**PF3D7_1009900 (Heptatricopeptide repeat-containing protein, putative) in Plasmodium falciparum**

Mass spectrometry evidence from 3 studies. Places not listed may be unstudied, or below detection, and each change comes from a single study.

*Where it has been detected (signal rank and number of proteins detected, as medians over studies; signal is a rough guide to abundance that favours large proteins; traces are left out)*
gametocytes | no. 1700 of 4300 (1 study)
cultured cells | no. 2400 of 3900 (2 studies, 2300 to 2400)
asexual blood stage (Plasmodium falciparum with Homo sapiens) | no. 4000 of 5900 (1 study)